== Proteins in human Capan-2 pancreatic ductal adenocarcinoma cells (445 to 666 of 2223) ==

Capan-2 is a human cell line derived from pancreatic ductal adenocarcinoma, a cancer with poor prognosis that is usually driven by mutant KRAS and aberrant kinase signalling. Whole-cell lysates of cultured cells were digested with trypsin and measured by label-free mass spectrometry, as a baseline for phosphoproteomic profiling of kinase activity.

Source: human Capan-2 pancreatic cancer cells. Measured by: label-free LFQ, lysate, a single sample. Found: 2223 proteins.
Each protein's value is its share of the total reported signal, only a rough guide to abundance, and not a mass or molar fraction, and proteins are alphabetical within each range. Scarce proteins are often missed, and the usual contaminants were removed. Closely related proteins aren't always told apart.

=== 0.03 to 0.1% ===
Gene,Protein
ADK,Adenosine kinase
ANP32B,Acidic leucine-rich nuclear phosphoprotein 32 family member B
AP2B1,AP-2 complex subunit beta
CAPZA2,F-actin-capping protein subunit alpha-2
CCDC6,Coiled-coil domain-containing protein 6
CDC42,Cell division control protein 42 homolog
CDK1/CDK13/CDK12/…,Cyclin-dependent kinase 1
CLIC4,Chloride intracellular channel protein 4
CLTA,Clathrin light chain A
CNN2,Calponin-2
CORO1B,Coronin-1B
COX5A,"Cytochrome c oxidase subunit 5A, mitochondrial"
DDB1,DNA damage-binding protein 1
DHX15,ATP-dependent RNA helicase DHX15
DLD,"Dihydrolipoyl dehydrogenase, mitochondrial"
DPP3,Dipeptidyl peptidase 3
EHD1,EH domain-containing protein 1
EIF2S1,Eukaryotic translation initiation factor 2 subunit 1
EIF3C/EIF3CL,Eukaryotic translation initiation factor 3 subunit C
ERAP2,Endoplasmic reticulum aminopeptidase 2
FDPS,Farnesyl pyrophosphate synthase
GARS1,Glycine--tRNA ligase
GFPT1,Glutamine--fructose-6-phosphate aminotransferase [isomerizing] 1
HNRNPR,Heterogeneous nuclear ribonucleoprotein R
HNRNPUL2,Heterogeneous nuclear ribonucleoprotein U-like protein 2
HSD17B10,3-hydroxyacyl-CoA dehydrogenase type-2
HUWE1,E3 ubiquitin-protein ligase HUWE1
ITGAV,Integrin alpha-V
LAMA3,Laminin subunit alpha-3
LAMB3,Laminin subunit beta-3
LARS1,"Leucine--tRNA ligase, cytoplasmic"
LUC7L2/FMC1,Putative RNA-binding protein Luc7-like 2
MACROH2A1,Core histone macro-H2A.1
MCM7,DNA replication licensing factor MCM7
MYH14,Myosin-14
NAMPT,Nicotinamide phosphoribosyltransferase
NAP1L4,Nucleosome assembly protein 1-like 4
NCEH1,Neutral cholesterol ester hydrolase 1
NPC2,NPC intracellular cholesterol transporter 2
NSFL1C,NSFL1 cofactor p47
NSUN2,RNA cytosine C(5)-methyltransferase NSUN2
OLA1,Obg-like ATPase 1
OTUB1,Ubiquitin thioesterase OTUB1
PEBP1,Phosphatidylethanolamine-binding protein 1
PRMT1/PRMT8,Protein arginine N-methyltransferase 1
PSMA2,Proteasome subunit alpha type-2
PSMB6,Proteasome subunit beta type-6
PSMC2,26S proteasome regulatory subunit 7
PSMC3,26S proteasome regulatory subunit 6A
PSMC4,26S proteasome regulatory subunit 6B
PSMC6,26S proteasome regulatory subunit 10B
PSMD1,26S proteasome non-ATPase regulatory subunit 1
PSMD11,26S proteasome non-ATPase regulatory subunit 11
PSMD13,26S proteasome non-ATPase regulatory subunit 13
RAB6A,Ras-related protein Rab-6A
RAB7A,Ras-related protein Rab-7a
RAD23B,UV excision repair protein RAD23 homolog B
RANBP1/PKIB,Ran-specific GTPase-activating protein
RCC1,Regulator of chromosome condensation
RNPEP,Aminopeptidase B
RPL21,Large ribosomal subunit protein eL21
RPL24,Large ribosomal subunit protein eL24
RPL26,Large ribosomal subunit protein uL24
RPL31,Large ribosomal subunit protein eL31
RPL9,Large ribosomal subunit protein uL6
RPS14,Small ribosomal subunit protein uS11
RPS16,Small ribosomal subunit protein uS9
RPS20,Small ribosomal subunit protein uS10
RPS26/RPS26P11,Small ribosomal subunit protein eS26
RPS28,Small ribosomal subunit protein eS28
SDHA,"Succinate dehydrogenase [ubiquinone] flavoprotein subunit, mitochondrial"
SERPINB5,Serpin B5
SH3BGRL3,SH3 domain-binding glutamic acid-rich-like protein 3
SHMT2,"Serine hydroxymethyltransferase, mitochondrial"
SNRNP70,U1 small nuclear ribonucleoprotein 70 kDa
SSRP1,FACT complex subunit SSRP1
STAG2/STAG3,Cohesin subunit SA-2
TRA2B,Transformer-2 protein homolog beta
TXNDC5,Thioredoxin domain-containing protein 5
UBE2L3/UBE2L5,Ubiquitin-conjugating enzyme E2 L3
UBE2V1,Ubiquitin-conjugating enzyme E2 variant 1
UGP2,UTP--glucose-1-phosphate uridylyltransferase
UQCRC1,"Cytochrome b-c1 complex subunit 1, mitochondrial"
YWHAH,14-3-3 protein eta

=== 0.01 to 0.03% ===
Gene,Protein
ABCE1,ATP-binding cassette sub-family E member 1
ACO2,"Aconitate hydratase, mitochondrial"
ADH5,Alcohol dehydrogenase class-3
AK2,"Adenylate kinase 2, mitochondrial"
ALDH7A1,Alpha-aminoadipic semialdehyde dehydrogenase
ANP32E,Acidic leucine-rich nuclear phosphoprotein 32 family member E
ANXA7,Annexin A7
ARPC2,Actin-related protein 2/3 complex subunit 2
ARPC3,Actin-related protein 2/3 complex subunit 3
ARPC4,Actin-related protein 2/3 complex subunit 4
ARPC5,Actin-related protein 2/3 complex subunit 5
ASPH,Aspartyl/asparaginyl beta-hydroxylase
ATP2A2/ATP2A1/ATP2A3,Sarcoplasmic/endoplasmic reticulum calcium ATPase 2
ATP5PO,"ATP synthase peripheral stalk subunit OSCP, mitochondrial"
BOLA2,BolA-like protein 2
BTF3,Transcription factor BTF3
CAD/CPS1,Multifunctional protein CAD
CAPRIN1,Caprin-1
CBR1,Carbonyl reductase [NADPH] 1
CNDP2,Cytosolic non-specific dipeptidase
COLGALT1,Procollagen galactosyltransferase 1
COMT,Catechol O-methyltransferase
CORO1C,Coronin-1C
COX5B,"Cytochrome c oxidase subunit 5B, mitochondrial"
COX6B1,Cytochrome c oxidase subunit 6B1
DLST,"Dihydrolipoyllysine-residue succinyltransferase component of 2-oxoglutarate dehydrogenase complex, mitochondrial"
DSG2,Desmoglein-2
DTYMK,Thymidylate kinase
EIF2S2,Eukaryotic translation initiation factor 2 subunit 2
EIF3E,Eukaryotic translation initiation factor 3 subunit E
EIF3L,Eukaryotic translation initiation factor 3 subunit L
EIF4A3,Eukaryotic initiation factor 4A-III
ELAVL1/ELAVL2,ELAV-like protein 1
ELOB,Elongin-B
EPHA2/EPHA6/EPHB1/…,Ephrin type-A receptor 2
EPHX1,Epoxide hydrolase 1
FEN1,Flap endonuclease 1
FH,"Fumarate hydratase, mitochondrial"
FHL2,Four and a half LIM domains protein 2
FKBP3,Peptidyl-prolyl cis-trans isomerase FKBP3
GCN1,Stalled ribosome sensor GCN1
GLG1,Golgi apparatus protein 1
GOLM1,Golgi membrane protein 1
GOT1,"Aspartate aminotransferase, cytoplasmic"
GSN/DNAI7,Gelsolin
GSS,Glutathione synthetase
GTF2I,General transcription factor II-I
H2AC21,Histone H2A type 2-B
H2AZ2/H2AZ1,Histone H2A.V
HLA-A/HLA-F,"HLA class I histocompatibility antigen, A alpha chain"
HMGA1,High mobility group protein HMG-I/HMG-Y
HNRNPDL,Heterogeneous nuclear ribonucleoprotein D-like
HPCAL1/HPCA/NCALD,Hippocalcin-like protein 1
HPRT1,Hypoxanthine-guanine phosphoribosyltransferase
INF2,Inverted formin-2
INPP4B,Inositol polyphosphate 4-phosphatase type II
ITGA2,Integrin alpha-2
KHDRBS1/KHDRBS2/KHDRBS3,"KH domain-containing, RNA-binding, signal transduction-associated protein 1"
KIF5B/KIF5C,Kinesin-1 heavy chain
LAMC2,Laminin subunit gamma-2
LAP3,Cytosol aminopeptidase
LTA4H,Leukotriene A-4 hydrolase
MANF,Mesencephalic astrocyte-derived neurotrophic factor
MARS1,"Methionine--tRNA ligase, cytoplasmic"
MCM2,DNA replication licensing factor MCM2
MCM4/MCM8,DNA replication licensing factor MCM4
NAP1L1,Nucleosome assembly protein 1-like 1
NAPRT,Nicotinate phosphoribosyltransferase
NIBAN2,Protein Niban 2
PAFAH1B2,Platelet-activating factor acetylhydrolase IB subunit alpha2
PAFAH1B3,Platelet-activating factor acetylhydrolase IB subunit alpha1
PAK2,Serine/threonine-protein kinase PAK 2
PARP1,Poly [ADP-ribose] polymerase 1
PDLIM1,PDZ and LIM domain protein 1
PDLIM5,PDZ and LIM domain protein 5
PEPD,Xaa-Pro dipeptidase
PGM1,Phosphoglucomutase-1
PLS1,Plastin-1
PPP2CA,Serine/threonine-protein phosphatase 2A catalytic subunit alpha isoform
PRDX2,Peroxiredoxin-2
PRDX4,Peroxiredoxin-4
PRPF19,Pre-mRNA-processing factor 19
PRPF8,Pre-mRNA-processing-splicing factor 8
PSMB4,Proteasome subunit beta type-4
PSMB5,Proteasome subunit beta type-5
PSMB7,Proteasome subunit beta type-7
PSMC5,26S proteasome regulatory subunit 8
PUF60,Poly(U)-binding-splicing factor PUF60
PYGB,"Glycogen phosphorylase, brain form"
RAB2A/RAB2B,Ras-related protein Rab-2A
RALY,RNA-binding protein Raly
RAP1B/RAP1BL,Ras-related protein Rap-1b
RBM14,RNA-binding protein 14
RPL23,Large ribosomal subunit protein uL14
RPL29,Large ribosomal subunit protein eL29
RPL30,Large ribosomal subunit protein eL30
RPL35A,Large ribosomal subunit protein eL33
RPL36,Large ribosomal subunit protein eL36
RPL36A,Large ribosomal subunit protein eL42
RPS10/RPS10P5,Small ribosomal subunit protein eS10
RPS15A,Small ribosomal subunit protein uS8
RPS17,Small ribosomal subunit protein eS17
RPS23,Small ribosomal subunit protein uS12
RPS27,Small ribosomal subunit protein eS27
S100A13,Protein S100-A13
SDCBP,Syntenin-1
SEPTIN11/SEPTIN6,Septin-11
SF3B2,Splicing factor 3B subunit 2
SKP1,S-phase kinase-associated protein 1
SLC25A3,Solute carrier family 25 member 3
SLC3A2,Amino acid transporter heavy chain SLC3A2
SLK,STE20-like serine/threonine-protein kinase
SNRNP200,U5 small nuclear ribonucleoprotein 200 kDa helicase
SNRPB/SNRPN,Small nuclear ribonucleoprotein-associated proteins B and B'
SNRPD1,Small nuclear ribonucleoprotein Sm D1
SNRPF,Small nuclear ribonucleoprotein F
SRSF7,Serine/arginine-rich splicing factor 7
ST13/ST13P5/ST13P4,Hsc70-interacting protein
STK24,Serine/threonine-protein kinase 24
STRAP,Serine-threonine kinase receptor-associated protein
SUGT1,Protein SGT1 homolog
TARDBP,TAR DNA-binding protein 43
TES,Testin
THRAP3,Thyroid hormone receptor-associated protein 3
TNPO1,Transportin-1
TPP2,Tripeptidyl-peptidase 2
TRAP1,"Heat shock protein 75 kDa, mitochondrial"
TUBA1C,Tubulin alpha-1C chain
U2AF1/U2AF1L4,Splicing factor U2AF 35 kDa subunit
U2AF2,Splicing factor U2AF 65 kDa subunit
UBE2K,Ubiquitin-conjugating enzyme E2 K
UBE2N/UBE2NL,Ubiquitin-conjugating enzyme E2 N
UGGT1,UDP-glucose:glycoprotein glucosyltransferase 1
USO1/DENND4C,General vesicular transport factor p115
VARS1,Valine--tRNA ligase
VDAC3,Non-selective voltage-gated ion channel VDAC3
WARS1,"Tryptophan--tRNA ligase, cytoplasmic"
YARS1,"Tyrosine--tRNA ligase, cytoplasmic"